**Arabidopsis thaliana Ribosome biogenesis protein BRX1 homolog 2 (BRIX1-2) [Q9C928]**

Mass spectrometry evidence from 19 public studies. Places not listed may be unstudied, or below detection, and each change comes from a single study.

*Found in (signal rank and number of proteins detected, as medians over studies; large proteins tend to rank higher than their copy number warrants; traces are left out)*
- mature pollen	no. 1400 of 3700 (1 study)
- root	no. 3200 of 7100 (4 studies, 3000 to 4100)
- whole plant	no. 3700 of 8500 (2 studies, 3100 to 4300)
- seedling	no. 3800 of 6400 (2 studies, 3200 to 4400)
- seed	no. 4900 of 7800 (1 study)

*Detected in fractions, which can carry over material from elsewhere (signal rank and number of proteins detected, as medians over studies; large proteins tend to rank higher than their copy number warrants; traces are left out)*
- root, plasma membrane	no. 1000 of 4800 (1 study)
- inflorescence, nuclei-enriched extract	no. 890 of 3200 (1 study)

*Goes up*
- ciaf1-1 mutant vs wild type Col-0, in leaves of mature rosette of Arabidopsis thaliana: 1.4x (n=2)
- imbibed (48 h) vs freshly harvested seeds, polysomal fraction, in seeds of Arabidopsis thaliana accession Col-0: 5.2x (n=3)

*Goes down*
- cycloheximide (24 h) vs no cycloheximide (24 h), wild type, in 15-day-old Arabidopsis thaliana Col-0 seedlings grown on MS agar with 1% sucrose: quantified only in WT 24 h (n=5)
- light-grown vs dark-grown, in Arabidopsis thaliana cell suspension cultures: quantified only in dark (n=4)
- nitrogen starvation vs control with nitrogen, in Arabidopsis thaliana Col-0 plants: 8.7x (n=4)
- nitrogen starvation vs control with nitrogen, in atg5 knockout, in Arabidopsis thaliana plants: 1.9x (n=4)
- nitrogen starvation vs control with nitrogen, in atg7 knockout, in Arabidopsis thaliana plants: 11x (n=4)
- nitrogen starvation vs control with nitrogen, in atg8 nine-gene mutant, in Arabidopsis thaliana plants: 8.7x (n=4)

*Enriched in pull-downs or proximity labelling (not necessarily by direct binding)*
- SPL-GFP anti-GFP pull-down vs input, in anti-GFP pull-downs from nuclear extracts of induced inflorescences of Arabidopsis thaliana pSPL:SPL-GFP pAP1:AP1-GR ap1 cal plants at 9 days after induction vs nuclear extracts of induced inflorescences of Arabidopsis thaliana pSPL:SPL-GFP pAP1:AP1-GR ap1 cal plants at 9 days after induction: 5.6x (n=4)
- VRN1-FLAG line #24 IP vs IP in wild type without the transgene, in anti-FLAG immunoprecipitates from crosslinked nuclei of Arabidopsis thaliana seedlings: 4x (n=2)
- VRN1-FLAG line #37 IP vs IP in wild type without the transgene, in anti-FLAG immunoprecipitates from crosslinked nuclei of Arabidopsis thaliana seedlings: 5.8x (n=2)
- TurboID-ROP6 pull-down vs TurboID-YFP alone, both IAA-treated, in streptavidin pull-downs from 7-day-old Arabidopsis thaliana seedlings expressing TurboID-Venus-ROP6 vs streptavidin pull-downs from 7-day-old Arabidopsis thaliana seedlings expressing TurboID-YFP: 4.1x (n=3)